## PCYOX1, Prenylcysteine oxidase 1, Felis catus

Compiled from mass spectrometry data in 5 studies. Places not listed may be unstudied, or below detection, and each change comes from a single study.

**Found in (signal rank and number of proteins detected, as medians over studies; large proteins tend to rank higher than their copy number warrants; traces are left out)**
• blood serum: rank 340 of 1600 (1 study)
• renal cortex: rank 480 of 2600 (1 study)
• skeletal muscle: rank 520 of 2100 (1 study)
• renal medulla: rank 630 of 2400 (1 study)
• oocytes: rank 810 of 3200 (1 study)
• connective tissue: rank 860 of 1800 (1 study)

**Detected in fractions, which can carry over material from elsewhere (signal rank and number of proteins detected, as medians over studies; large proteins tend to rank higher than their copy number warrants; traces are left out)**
• kidney, amyloid fibril extract: rank 110 of 390 (1 study)